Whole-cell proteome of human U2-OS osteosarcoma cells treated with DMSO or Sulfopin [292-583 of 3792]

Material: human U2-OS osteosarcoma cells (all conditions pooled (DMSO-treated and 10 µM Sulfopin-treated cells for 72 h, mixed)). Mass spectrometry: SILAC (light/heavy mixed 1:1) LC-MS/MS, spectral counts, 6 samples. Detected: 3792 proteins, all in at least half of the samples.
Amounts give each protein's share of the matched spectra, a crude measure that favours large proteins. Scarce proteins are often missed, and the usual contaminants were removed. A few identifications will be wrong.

Rank	Gene	Accession	Description	Share (%)
292	PRDX6	P30041	Peroxiredoxin-6	0.07
293	PCNA	P12004	Proliferating cell nuclear antigen	0.07
294	TRAP1	Q12931	Heat shock protein 75 kDa, mitochondrial	0.07
295	SHMT2	P34897	Serine hydroxymethyltransferase, mitochondrial	0.07
296	PSMC2	P35998	26S proteasome regulatory subunit 7	0.07
297	RBBP4	Q09028	Histone-binding protein RBBP4	0.07
298	HSD17B10	Q99714	3-hydroxyacyl-CoA dehydrogenase type-2	0.07
299	ESYT1	Q9BSJ8	Extended synaptotagmin-1	0.069
300	PSMD3	O43242	26S proteasome non-ATPase regulatory subunit 3	0.069
301	FTSJ3	Q8IY81	pre-rRNA 2'-O-ribose RNA methyltransferase FTSJ3	0.069
302	AKR1A1	P14550	Aldo-keto reductase family 1 member A1	0.069
303	RRP12	Q5JTH9	RRP12-like protein	0.069
304	TYMS	P04818	Thymidylate synthase	0.068
305	MYO1C	O00159	Unconventional myosin-Ic	0.068
306	PSMD11	O00231	26S proteasome non-ATPase regulatory subunit 11	0.067
307	UPF1	Q92900	Regulator of nonsense transcripts 1	0.067
308	PSMC4	P43686	26S proteasome regulatory subunit 6B	0.067
309	WDR1	O75083	WD repeat-containing protein 1	0.067
310	NOP58	Q9Y2X3	Nucleolar protein 58	0.067
311	VPS35	Q96QK1	Vacuolar protein sorting-associated protein 35	0.067
312	EIF3D	O15371	Eukaryotic translation initiation factor 3 subunit D	0.066
313	DCTN1	Q14203	Dynactin subunit 1	0.066
314	RPL9	P32969	Large ribosomal subunit protein uL6	0.066
315	LRRC59	Q96AG4	Leucine-rich repeat-containing protein 59	0.066
316	UBA6	A0AVT1	Ubiquitin-like modifier-activating enzyme 6	0.066
317	U2AF2	P26368	Splicing factor U2AF 65 kDa subunit	0.066
318	EIF3M	Q7L2H7	Eukaryotic translation initiation factor 3 subunit M	0.066
319	NAA16/NAA15	Q6N069	N-alpha-acetyltransferase 16, NatA auxiliary subunit	0.065
320	CAND2/CAND1	O75155	Cullin-associated NEDD8-dissociated protein 2	0.065
321	AKAP12	Q02952	A-kinase anchor protein 12	0.065
322	NAT10	Q9H0A0	RNA cytidine acetyltransferase	0.065
323	PSMA5	P28066	Proteasome subunit alpha type-5	0.065
324	NIN/RRBP1	Q8N4C6	Ninein	0.065
325	ILF2	Q12905	Interleukin enhancer-binding factor 2	0.065
326	UQCRC2	P22695	Cytochrome b-c1 complex subunit 2, mitochondrial	0.065
327	RPS9	P46781	Small ribosomal subunit protein uS4	0.065
328	SEC24C	P53992	Protein transport protein Sec24C	0.065
329	NARS1	O43776	Asparagine--tRNA ligase, cytoplasmic	0.065
330	ACTG1	P63261	Actin, cytoplasmic 2	0.064
331	RRM1	P23921	Ribonucleoside-diphosphate reductase large subunit	0.064
332	NUDC	Q9Y266	Nuclear migration protein nudC	0.064
333	GEMIN5	Q8TEQ6	Gem-associated protein 5	0.063
334	RRM2	P31350	Ribonucleoside-diphosphate reductase subunit M2	0.063
335	LTA4H	P09960	Leukotriene A-4 hydrolase	0.063
336	EPB41L2	O43491	Band 4.1-like protein 2	0.063
337	DDX17	Q92841	Probable ATP-dependent RNA helicase DDX17	0.063
338	SERPINH1	P50454	Serpin H1	0.063
339	PSMD12	O00232	26S proteasome non-ATPase regulatory subunit 12	0.063
340	EEF1A2	Q05639	Elongation factor 1-alpha 2	0.062
341	STRAP	Q9Y3F4	Serine-threonine kinase receptor-associated protein	0.062
342	NOP56	O00567	Nucleolar protein 56	0.062
343	PFAS	O15067	Phosphoribosylformylglycinamidine synthase	0.062
344	SEPTIN7/SEPTIN14	Q16181	Septin-7	0.062
345	PRDX3	P30048	Thioredoxin-dependent peroxide reductase, mitochondrial	0.061
346	ATP6V1A	P38606	V-type proton ATPase catalytic subunit A	0.061
347	TOP1/TOP1MT	P11387	DNA topoisomerase 1	0.061
348	PDIA4	P13667	Protein disulfide-isomerase A4	0.061
349	RGPD8/RANBP2	O14715	RANBP2-like and GRIP domain-containing protein 8	0.061
350	SSRP1	Q08945	FACT complex subunit SSRP1	0.061
351	PSMA7/PSMA8	O14818	Proteasome subunit alpha type-7	0.061
352	RPS5	P46782	Small ribosomal subunit protein uS7	0.061
353	DDX3X/DDX3Y/DDX4	O00571	ATP-dependent RNA helicase DDX3X	0.06
354	RPS7	P62081	Small ribosomal subunit protein eS7	0.059
355	FH	P07954	Fumarate hydratase, mitochondrial	0.059
356	OGDH/OGDHL	Q02218	2-oxoglutarate dehydrogenase complex component E1	0.059
357	CKAP4	Q07065	Cytoskeleton-associated protein 4	0.059
358	SOD1	P00441	Superoxide dismutase [Cu-Zn]	0.059
359	UBR4	Q5T4S7	E3 ubiquitin-protein ligase UBR4	0.059
360	IDH1	O75874	Isocitrate dehydrogenase [NADP] cytoplasmic	0.059
361	CCAR2	Q8N163	Cell cycle and apoptosis regulator protein 2	0.059
362	EIF3E	P60228	Eukaryotic translation initiation factor 3 subunit E	0.059
363	HADHB	P55084	Trifunctional enzyme subunit beta, mitochondrial	0.059
364	ALDH7A1	P49419	Alpha-aminoadipic semialdehyde dehydrogenase	0.059
365	PDCD11	Q14690	Protein RRP5 homolog	0.059
366	CAPNS1/CAPNS2	P04632	Calpain small subunit 1	0.058
367	GSR	P00390	Glutathione reductase, mitochondrial	0.058
368	TUBB2B	Q9BVA1	Tubulin beta-2B chain	0.058
369	PGRMC1	O00264	Membrane-associated progesterone receptor component 1	0.058
370	UGP2	Q16851	UTP--glucose-1-phosphate uridylyltransferase	0.058
371	EIF5B	O60841	Eukaryotic translation initiation factor 5B	0.058
372	MYBBP1A	Q9BQG0	Myb-binding protein 1A	0.058
373	NUP93	Q8N1F7	Nuclear pore complex protein Nup93	0.058
374	CSDE1	O75534	Cold shock domain-containing protein E1	0.058
375	RSL1D1	O76021	Ribosomal L1 domain-containing protein 1	0.058
376	PSME1	Q06323	Proteasome activator complex subunit 1	0.058
377	COPG1	Q9Y678	Coatomer subunit gamma-1	0.058
378	EIF2S2	P20042	Eukaryotic translation initiation factor 2 subunit 2	0.058
379	MVP	Q14764	Major vault protein	0.058
380	ASNS	P08243	Asparagine synthetase [glutamine-hydrolyzing]	0.057
381	PSME2	Q9UL46	Proteasome activator complex subunit 2	0.057
382	CTNNA1	P35221	Catenin alpha-1	0.057
383	TWF2	Q6IBS0	Twinfilin-2	0.057
384	NME2	P22392	Nucleoside diphosphate kinase B	0.057
385	PRDX5	P30044	Peroxiredoxin-5, mitochondrial	0.057
386	FEN1	P39748	Flap endonuclease 1	0.057
387	EIF3I	Q13347	Eukaryotic translation initiation factor 3 subunit I	0.057
388	PRMT1/PRMT8	Q99873	Protein arginine N-methyltransferase 1	0.057
389	CAPZA1	P52907	F-actin-capping protein subunit alpha-1	0.056
390	LMNB2	Q03252	Lamin-B2	0.056
391	TMPO	P42166	Lamina-associated polypeptide 2, isoform alpha	0.056
392	RPS12	P25398	Small ribosomal subunit protein eS12	0.056
393	IL18	Q14116	Interleukin-18	0.056
394	CPNE3/CPNE6/CPNE9/…	O75131	Copine-3	0.056
395	ANP32CP/ANP32D/ANP32A	O43423	Putative uncharacterized protein ANP32CP	0.055
396	PSMD13	Q9UNM6	26S proteasome non-ATPase regulatory subunit 13	0.055
397	CNN3	Q15417	Calponin-3	0.055
398	MACROH2A1	O75367	Core histone macro-H2A.1	0.055
399	KIF11	P52732	Kinesin-like protein KIF11	0.055
400	CAPN1	P07384	Calpain-1 catalytic subunit	0.055
401	ACTR3/ACTR3C/ACTR3B	P61158	Actin-related protein 3	0.055
402	RPL17	P18621	Large ribosomal subunit protein uL22	0.055
403	RAB7A	P51149	Ras-related protein Rab-7a	0.055
404	PITPNB	P48739	Phosphatidylinositol transfer protein beta isoform	0.054
405	UGDH	O60701	UDP-glucose 6-dehydrogenase	0.054
406	PPM1G	O15355	Protein phosphatase 1G	0.054
407	NOP2	P46087	28S rRNA (cytosine(4447)-C(5))-methyltransferase	0.054
408	RPL10/RPL10L	P27635	Large ribosomal subunit protein uL16	0.054
409	COPB1	P53618	Coatomer subunit beta	0.054
410	ARHGDIA	P52565	Rho GDP-dissociation inhibitor 1	0.054
411	TPT1	P13693	Translationally-controlled tumor protein	0.054
412	ESD	P10768	S-formylglutathione hydrolase	0.054
413	ARF1	P84077	ADP-ribosylation factor 1	0.053
414	GLUD1/GLUD2	P00367	Glutamate dehydrogenase 1, mitochondrial	0.053
415	ACADVL	P49748	Very long-chain specific acyl-CoA dehydrogenase, mitochondrial	0.053
416	AP2A1	O95782	AP-2 complex subunit alpha-1	0.053
417	IMMT	Q16891	MICOS complex subunit MIC60	0.053
418	C1QBP	Q07021	Complement component 1 Q subcomponent-binding protein, mitochondrial	0.053
419	ALDH18A1	P54886	Delta-1-pyrroline-5-carboxylate synthase	0.053
420	PRMT5	O14744	Protein arginine N-methyltransferase 5	0.052
421	EIF2A	Q9BY44	Eukaryotic translation initiation factor 2A	0.052
422	SMARCA5	O60264	SWI/SNF-related matrix-associated actin-dependent regulator of chromatin subfamily A member 5	0.052
423	HMGB1P1/HMGB1	B2RPK0	High mobility group protein B1-like 1	0.052
424	PARK7	Q99497	Parkinson disease protein 7	0.052
425	GLS	O94925	Glutaminase kidney isoform, mitochondrial	0.052
426	CARS1	P49589	Cysteine--tRNA ligase, cytoplasmic	0.052
427	RPL18A	Q02543	Large ribosomal subunit protein eL20	0.052
428	CYFIP1	Q7L576	Cytoplasmic FMR1-interacting protein 1	0.052
429	MAPRE1	Q15691	Microtubule-associated protein RP/EB family member 1	0.052
430	ATP2A1/ATP2A2/ATP2A3	O14983	Sarcoplasmic/endoplasmic reticulum calcium ATPase 1	0.051
431	STAT1	P42224	Signal transducer and activator of transcription 1-alpha/beta	0.051
432	RPL23	P62829	Large ribosomal subunit protein uL14	0.051
433	NSFL1C	Q9UNZ2	NSFL1 cofactor p47	0.051
434	SRRM2	Q9UQ35	Serine/arginine repetitive matrix protein 2	0.051
435	RPL8	P62917	Large ribosomal subunit protein uL2	0.051
436	PSMA1	P25786	Proteasome subunit alpha type-1	0.051
437	RUVBL2	Q9Y230	RuvB-like 2	0.051
438	H1-1	Q02539	Histone H1.1	0.051
439	PSMC1	P62191	26S proteasome regulatory subunit 4	0.05
440	GNB3/GNB1	P16520	Guanine nucleotide-binding protein G(I)/G(S)/G(T) subunit beta-3	0.05
441	PEBP1	P30086	Phosphatidylethanolamine-binding protein 1	0.05
442	PSMA6	P60900	Proteasome subunit alpha type-6	0.05
443	ABCE1	P61221	ATP-binding cassette sub-family E member 1	0.05
444	ANLN	Q9NQW6	Anillin	0.05
445	CUL4B	Q13620	Cullin-4B	0.05
446	DCTN2	Q13561	Dynactin subunit 2	0.05
447	NACA/NACA4P	E9PAV3	Nascent polypeptide-associated complex subunit alpha, muscle-specific form	0.05
448	EIF3G	O75821	Eukaryotic translation initiation factor 3 subunit G	0.05
449	DDOST	P39656	Dolichyl-diphosphooligosaccharide--protein glycosyltransferase 48 kDa subunit	0.049
450	MTREX	P42285	Exosome RNA helicase MTR4	0.049
451	AHSA1	O95433	Activator of 90 kDa heat shock protein ATPase homolog 1	0.049
452	KHDRBS3/KHDRBS1	O75525	KH domain-containing, RNA-binding, signal transduction-associated protein 3	0.049
453	SEC23A	Q15436	Protein transport protein Sec23A	0.049
454	GALE	Q14376	UDP-glucose 4-epimerase	0.049
455	SMC2	O95347	Structural maintenance of chromosomes protein 2	0.049
456	ETF1	P62495	Eukaryotic peptide chain release factor subunit 1	0.049
457	RBMXL2/RBMX/RBMXL3	O75526	RNA-binding motif protein, X-linked-like-2	0.049
458	OAT	P04181	Ornithine aminotransferase, mitochondrial	0.049
459	YWHAB	P31946	14-3-3 protein beta/alpha	0.049
460	MCTS1	Q9ULC4	Malignant T-cell-amplified sequence 1	0.049
461	ACTR1A	P61163	Alpha-centractin	0.049
462	KHSRP	Q92945	Far upstream element-binding protein 2	0.049
463	RPL15	P61313	Large ribosomal subunit protein eL15	0.049
464	SEPTIN2	Q15019	Septin-2	0.049
465	POLR2B	P30876	DNA-directed RNA polymerase II subunit RPB2	0.049
466	CDK1	P06493	Cyclin-dependent kinase 1	0.049
467	TRIM25	Q14258	E3 ubiquitin/ISG15 ligase TRIM25	0.048
468	STOML2	Q9UJZ1	Stomatin-like protein 2, mitochondrial	0.048
469	MMS19	Q96T76	MMS19 nucleotide excision repair protein homolog	0.048
470	CTTN	Q14247	Src substrate cortactin	0.048
471	SMARCC1	Q92922	SWI/SNF complex subunit SMARCC1	0.048
472	RPL30	P62888	Large ribosomal subunit protein eL30	0.048
473	DLAT	P10515	Dihydrolipoyllysine-residue acetyltransferase component of pyruvate dehydrogenase complex, mitochondrial	0.048
474	IPO9	Q96P70	Importin-9	0.048
475	RPS18	P62269	Small ribosomal subunit protein uS13	0.048
476	HSD17B4	P51659	Peroxisomal multifunctional enzyme type 2	0.048
477	SETSIP/SET	P0DME0	Protein SETSIP	0.048
478	NAMPT	P43490	Nicotinamide phosphoribosyltransferase	0.048
479	SEC31A	O94979	Protein transport protein Sec31A	0.048
480	AKR1B15/AKR1B1	C9JRZ8	Aldo-keto reductase family 1 member B15	0.048
481	MAGED2	Q9UNF1	Melanoma-associated antigen D2	0.048
482	PSMB5	P28074	Proteasome subunit beta type-5	0.048
483	PSMB1	P20618	Proteasome subunit beta type-1	0.047
484	PBK	Q96KB5	Lymphokine-activated killer T-cell-originated protein kinase	0.047
485	HAT1	O14929	Histone acetyltransferase type B catalytic subunit	0.047
486	USP7	Q93009	Ubiquitin carboxyl-terminal hydrolase 7	0.047
487	NSF	P46459	Vesicle-fusing ATPase	0.047
488	PLAA	Q9Y263	Phospholipase A-2-activating protein	0.047
489	MSH2	P43246	DNA mismatch repair protein Msh2	0.047
490	RPS15	P62841	Small ribosomal subunit protein uS19	0.047
491	PSMD6	Q15008	26S proteasome non-ATPase regulatory subunit 6	0.046
492	RBM39/RBM23	Q14498	RNA-binding protein 39	0.046
493	UBE2K	P61086	Ubiquitin-conjugating enzyme E2 K	0.046
494	LAP3	P28838	Cytosol aminopeptidase	0.046
495	RPS13	P62277	Small ribosomal subunit protein uS15	0.046
496	FUS	P35637	RNA-binding protein FUS	0.046
497	DNAJC7	Q99615	DnaJ homolog subfamily C member 7	0.046
498	ECHS1	P30084	Enoyl-CoA hydratase, mitochondrial	0.046
499	HEATR1	Q9H583	HEAT repeat-containing protein 1	0.046
500	PPP2CB	P62714	Serine/threonine-protein phosphatase 2A catalytic subunit beta isoform	0.046
501	MTHFD1L	Q6UB35	Monofunctional C1-tetrahydrofolate synthase, mitochondrial	0.046
502	USP14	P54578	Ubiquitin carboxyl-terminal hydrolase 14	0.046
503	DHX30	Q7L2E3	ATP-dependent RNA helicase DHX30	0.045
504	KIF4A/KIF4B	O95239	Chromosome-associated kinesin KIF4A	0.045
505	NSUN2	Q08J23	RNA cytosine C(5)-methyltransferase NSUN2	0.045
506	MYL6B/MYL6	P14649	Myosin light chain 6B	0.045
507	CACYBP	Q9HB71	Calcyclin-binding protein	0.045
508	DPYS/DPYSL3	Q14117	Dihydropyrimidinase	0.045
509	HDAC2	Q92769	Histone deacetylase 2	0.045
510	UAP1/UAP1L1	Q16222	UDP-N-acetylhexosamine pyrophosphorylase	0.045
511	MTA2	O94776	Metastasis-associated protein MTA2	0.045
512	SLC25A3	Q00325	Solute carrier family 25 member 3	0.045
513	SORD	Q00796	Sorbitol dehydrogenase	0.044
514	VAT1	Q99536	Synaptic vesicle membrane protein VAT-1 homolog	0.044
515	CSRP1	P21291	Cysteine and glycine-rich protein 1	0.044
516	DIAPH1	O60610	Protein diaphanous homolog 1	0.044
517	RCC1	P18754	Regulator of chromosome condensation	0.044
518	ACO1	P21399	Cytoplasmic aconitate hydratase	0.044
519	EIF6	P56537	Eukaryotic translation initiation factor 6	0.044
520	SMC1A	Q14683	Structural maintenance of chromosomes protein 1A	0.044
521	IGF2BP2	Q9Y6M1	Insulin-like growth factor 2 mRNA-binding protein 2	0.044
522	DDX6	P26196	Probable ATP-dependent RNA helicase DDX6	0.044
523	CYB5R3	P00387	NADH-cytochrome b5 reductase 3	0.044
524	MYL12B/MYL12A/MYL9	O14950	Myosin regulatory light chain 12B	0.044
525	TOMM70	O94826	Mitochondrial import receptor subunit TOM70	0.044
526	PDS5A	Q29RF7	Sister chromatid cohesion protein PDS5 homolog A	0.044
527	HDGF	P51858	Hepatoma-derived growth factor	0.044
528	NAP1L4	Q99733	Nucleosome assembly protein 1-like 4	0.043
529	CTSD	P07339	Cathepsin D	0.043
530	ADAR	P55265	Double-stranded RNA-specific adenosine deaminase	0.043
531	PSME3	P61289	Proteasome activator complex subunit 3	0.043
532	FDXR	P22570	NADPH:adrenodoxin oxidoreductase, mitochondrial	0.043
533	YBX3	P16989	Y-box-binding protein 3	0.043
534	NCKAP1L/NCKAP1	P55160	Nck-associated protein 1-like	0.043
535	STAU1	O95793	Double-stranded RNA-binding protein Staufen homolog 1	0.043
536	NUP155	O75694	Nuclear pore complex protein Nup155	0.043
537	EEF1B2	P24534	Elongation factor 1-beta	0.043
538	SRP72	O76094	Signal recognition particle subunit SRP72	0.043
539	RPS16	P62249	Small ribosomal subunit protein uS9	0.043
540	TOMM34	Q15785	Mitochondrial import receptor subunit TOM34	0.043
541	API5	Q9BZZ5	Apoptosis inhibitor 5	0.043
542	PRKCSH	P14314	Glucosidase 2 subunit beta	0.043
543	AGPS	O00116	Alkyldihydroxyacetonephosphate synthase, peroxisomal	0.043
544	PSMA2	P25787	Proteasome subunit alpha type-2	0.043
545	CDC5L	Q99459	Cell division cycle 5-like protein	0.043
546	RPL13A/RPL13AP3	P40429	Large ribosomal subunit protein uL13	0.043
547	SMCHD1	A6NHR9	Structural maintenance of chromosomes flexible hinge domain-containing protein 1	0.043
548	SNRNP70	P08621	U1 small nuclear ribonucleoprotein 70 kDa	0.043
549	GBF1	Q92538	Golgi-specific brefeldin A-resistance guanine nucleotide exchange factor 1	0.042
550	SMC4	Q9NTJ3	Structural maintenance of chromosomes protein 4	0.042
551	RTN4	Q9NQC3	Reticulon-4	0.042
552	RPL12	P30050	Large ribosomal subunit protein uL11	0.042
553	PTGES3	Q15185	Prostaglandin E synthase 3	0.042
554	CAPZB	P47756	F-actin-capping protein subunit beta	0.042
555	MAT2A/MAT1A	P31153	S-adenosylmethionine synthase isoform type-2	0.042
556	ACTR2	P61160	Actin-related protein 2	0.042
557	BZW1	Q7L1Q6	eIF5-mimic protein 2	0.042
558	DNAJB1	P25685	DnaJ homolog subfamily B member 1	0.042
559	GSTO1	P78417	Glutathione S-transferase omega-1	0.042
560	AP1B1	Q10567	AP-1 complex subunit beta-1	0.042
561	RHOC/RHOB	P08134	Rho-related GTP-binding protein RhoC	0.042
562	SF3A3	Q12874	Splicing factor 3A subunit 3	0.042
563	ZNF185	O15231	Zinc finger protein 185	0.042
564	COPB2	P35606	Coatomer subunit beta'	0.042
565	ANXA13/ANXA11	P27216	Annexin A13	0.042
566	BOP1	Q14137	Ribosome biogenesis protein BOP1	0.042
567	BLVRB	P30043	Flavin reductase (NADPH)	0.042
568	TCOF1	Q13428	Treacle protein	0.042
569	NUP85	Q9BW27	Nuclear pore complex protein Nup85	0.042
570	XRN2	Q9H0D6	5'-3' exoribonuclease 2	0.042
571	DDX47	Q9H0S4	Probable ATP-dependent RNA helicase DDX47	0.042
572	RBM14	Q96PK6	RNA-binding protein 14	0.042
573	RAB1A	P62820	Ras-related protein Rab-1A	0.042
574	TPM1	P09493	Tropomyosin alpha-1 chain	0.042
575	COPS4	Q9BT78	COP9 signalosome complex subunit 4	0.042
576	HSPE1	P61604	10 kDa heat shock protein, mitochondrial	0.041
577	PAK2	Q13177	Serine/threonine-protein kinase PAK 2	0.041
578	AIMP1	Q12904	Aminoacyl tRNA synthase complex-interacting multifunctional protein 1	0.041
579	OTUB1	Q96FW1	Ubiquitin thioesterase OTUB1	0.041
580	LIMA1	Q9UHB6	LIM domain and actin-binding protein 1	0.041
581	NRDC	O43847	Nardilysin	0.041
582	DDX19A	Q9NUU7	ATP-dependent RNA helicase DDX19A	0.041
583	PES1	O00541	Pescadillo homolog	0.041